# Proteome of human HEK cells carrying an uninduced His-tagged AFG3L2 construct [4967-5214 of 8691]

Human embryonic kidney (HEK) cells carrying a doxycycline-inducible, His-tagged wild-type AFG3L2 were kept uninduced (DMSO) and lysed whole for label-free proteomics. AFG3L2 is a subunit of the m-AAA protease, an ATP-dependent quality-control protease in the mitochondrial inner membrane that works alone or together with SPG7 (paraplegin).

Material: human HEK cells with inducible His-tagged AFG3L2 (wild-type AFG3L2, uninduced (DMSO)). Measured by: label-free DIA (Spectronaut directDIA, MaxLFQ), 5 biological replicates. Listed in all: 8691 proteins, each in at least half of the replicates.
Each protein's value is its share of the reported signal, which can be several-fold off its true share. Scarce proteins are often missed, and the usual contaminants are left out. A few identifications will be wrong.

| gene | share (ppm) |
| --- | --- |
| PLPP6 | 8.3 |
| GNAO1 | 8.3 |
| ODF2 | 8.3 |
| UBE3B | 8.3 |
| CROCC | 8.3 |
| EP300 | 8.3 |
| NFKB1 | 8.3 |
| POMGNT1 | 8.3 |
| IFRD1 | 8.2 |
| RAB31 | 8.2 |
| MTERF4 | 8.2 |
| KAT2A | 8.2 |
| NCOA1 | 8.2 |
| SHPRH | 8.2 |
| RIC8B | 8.2 |
| DAXX | 8.2 |
| PTDSS2 | 8.2 |
| CDAN1 | 8.2 |
| MECOM | 8.2 |
| BMP2K | 8.2 |
| MAGEF1 | 8.2 |
| PAN2 | 8.2 |
| KIF18B | 8.2 |
| CLYBL | 8.2 |
| USP33 | 8.2 |
| MTO1 | 8.2 |
| BTN2A1 | 8.2 |
| ABL1 | 8.2 |
| RASA1 | 8.2 |
| WDR83 | 8.2 |
| TFAP4 | 8.2 |
| GLCCI1 | 8.2 |
| TYW1 | 8.2 |
| MRPL3 | 8.2 |
| DFFB | 8.1 |
| INO80 | 8.1 |
| SPTY2D1 | 8.1 |
| INTS5 | 8.1 |
| ZNF277 | 8.1 |
| KCTD9 | 8.1 |
| TBC1D1 | 8.1 |
| NIPSNAP1 | 8.1 |
| NAA30 | 8.1 |
| AGPAT4 | 8.1 |
| TSC1 | 8.1 |
| RSRC2 | 8.1 |
| SORL1 | 8.1 |
| PIEZO1 | 8.1 |
| SEZ6L2 | 8.1 |
| BRSK2 | 8.1 |
| TANGO6 | 8.1 |
| PAQR3 | 8.1 |
| UPF3A | 8.1 |
| EPN2 | 8.1 |
| TUFT1 | 8.1 |
| POU3F3 | 8.1 |
| TRAF7 | 8 |
| MAP4K3 | 8 |
| QSER1 | 8 |
| DDHD1 | 8 |
| ZC3H8 | 8 |
| TMOD1 | 8 |
| ALMS1 | 8 |
| NAV1 | 8 |
| GSPT2 | 8 |
| SSBP2 | 8 |
| DHDDS | 8 |
| CHPF2 | 8 |
| AP4B1 | 8 |
| THEM4 | 8 |
| KCTD15 | 8 |
| NDRG3 | 8 |
| RFX5 | 8 |
| RAB2B | 8 |
| ABHD6 | 8 |
| SCML1 | 8 |
| TYK2 | 8 |
| BEND3 | 8 |
| CLMN | 8 |
| SENP5 | 8 |
| RPN2 | 8 |
| GPATCH2 | 7.9 |
| PRR14L | 7.9 |
| RICTOR | 7.9 |
| ETHE1 | 7.9 |
| LPIN3 | 7.9 |
| CCNY | 7.9 |
| PHPT1 | 7.9 |
| GALNT16 | 7.9 |
| NGRN | 7.9 |
| NAAA | 7.9 |
| MYO5B | 7.9 |
| LHPP | 7.9 |
| PPP1R21 | 7.9 |
| TAX1BP3 | 7.9 |
| MDP1 | 7.9 |
| MAGI3 | 7.9 |
| SENP6 | 7.9 |
| ZCCHC7 | 7.8 |
| MRPL51 | 7.8 |
| ASNSD1 | 7.8 |
| ABTB3 | 7.8 |
| TSPAN15 | 7.8 |
| BBS7 | 7.8 |
| DNASE2 | 7.8 |
| RNF34 | 7.8 |
| SRXN1 | 7.8 |
| MAGI1 | 7.8 |
| NOVA1 | 7.8 |
| B3GNT2 | 7.8 |
| DMGDH | 7.8 |
| CTNNAL1 | 7.8 |
| TM2D3 | 7.8 |
| PPM1D | 7.8 |
| NUP42 | 7.8 |
| ATP13A2 | 7.8 |
| ARHGAP19 | 7.7 |
| TIMM23 | 7.7 |
| TUBB3 | 7.7 |
| ATP5ME | 7.7 |
| KDM5B | 7.7 |
| BLOC1S3 | 7.7 |
| GXYLT1 | 7.7 |
| DPH7 | 7.7 |
| AS3MT | 7.7 |
| ATG13 | 7.7 |
| METAP1 | 7.7 |
| PTPRK | 7.7 |
| EMSY | 7.7 |
| TRIM13 | 7.7 |
| SNX8 | 7.7 |
| SMYD3 | 7.6 |
| TAF1A | 7.6 |
| REEP3 | 7.6 |
| WDR20 | 7.6 |
| FAM171A2 | 7.6 |
| UBN2 | 7.6 |
| SCNM1 | 7.6 |
| MYD88 | 7.6 |
| GSTCD | 7.6 |
| ZC2HC1A | 7.6 |
| MBTPS1 | 7.6 |
| KIF5A | 7.6 |
| ZFYVE19 | 7.6 |
| DHX32 | 7.6 |
| SAMD11 | 7.6 |
| JMJD1C | 7.6 |
| SUV39H1 | 7.6 |
| ZCCHC2 | 7.6 |
| LARP1B | 7.5 |
| ATRIP | 7.5 |
| MCC | 7.5 |
| CDCA2 | 7.5 |
| HOXD13 | 7.5 |
| KAT14 | 7.5 |
| EPB41L5 | 7.5 |
| COX7A2L | 7.5 |
| ALS2 | 7.5 |
| SCAPER | 7.5 |
| RB1CC1 | 7.5 |
| TXNDC17 | 7.5 |
| ZNF92 | 7.5 |
| KANSL3 | 7.5 |
| PIP5K1A | 7.5 |
| TOP3A | 7.4 |
| EFR3B | 7.4 |
| CERS1 | 7.4 |
| KBTBD7 | 7.4 |
| RNF10 | 7.4 |
| MAN2A2 | 7.4 |
| CAPZA1 | 7.4 |
| TRPC4AP | 7.4 |
| GOSR1 | 7.4 |
| RILPL1 | 7.4 |
| NCOA2 | 7.4 |
| EMILIN3 | 7.4 |
| TBCCD1 | 7.4 |
| INPP5K | 7.4 |
| PKMYT1 | 7.4 |
| GALNT11 | 7.3 |
| TMEM63A | 7.3 |
| PRR12 | 7.3 |
| TRMO | 7.3 |
| SIX5 | 7.3 |
| COP1 | 7.3 |
| EDEM3 | 7.3 |
| B3GNTL1 | 7.3 |
| DSTYK | 7.3 |
| YJU2B | 7.3 |
| EEPD1 | 7.3 |
| ZNF581 | 7.3 |
| ITPA | 7.3 |
| BORCS6 | 7.3 |
| C2CD2L | 7.3 |
| PEX3 | 7.3 |
| ZNF511 | 7.3 |
| MIEF1 | 7.3 |
| TMEM120A | 7.3 |
| COPS6 | 7.3 |
| BARD1 | 7.2 |
| OSBPL10 | 7.2 |
| DCLK2 | 7.2 |
| MAST4 | 7.2 |
| SAAL1 | 7.2 |
| MIS18BP1 | 7.2 |
| USP38 | 7.2 |
| AP3S2 | 7.2 |
| LRIG1 | 7.2 |
| WDFY3 | 7.2 |
| FOXJ3 | 7.2 |
| TOE1 | 7.2 |
| TAOK3 | 7.2 |
| EDIL3 | 7.2 |
| SP3 | 7.2 |
| TMLHE | 7.2 |
| PHF21A | 7.2 |
| PON2 | 7.2 |
| CBR3 | 7.2 |
| SYK | 7.1 |
| KBTBD2 | 7.1 |
| LMO7 | 7.1 |
| MAFG | 7.1 |
| FAM32A | 7.1 |
| EPC1 | 7.1 |
| PI4KB | 7.1 |
| CCDC71 | 7.1 |
| PLD1 | 7.1 |
| RSAD1 | 7.1 |
| SF3B4 | 7.1 |
| SPINDOC | 7.1 |
| AGGF1 | 7.1 |
| GPR107 | 7.1 |
| PASK | 7.1 |
| SARS1 | 7.1 |
| LDLR | 7.1 |
| ULK1 | 7.1 |
| NEK6 | 7.1 |
| TAF2 | 7.1 |
| FEM1B | 7.1 |
| TRAPPC4 | 7.1 |
| CCNB2 | 7.1 |
| GOLGA1 | 7.1 |
| ZNF780A | 7.1 |
| C1orf226 | 7.1 |
| TSPAN9 | 7.1 |
| GLTP | 7 |
| DIPK1B | 7 |
| GIGYF1 | 7 |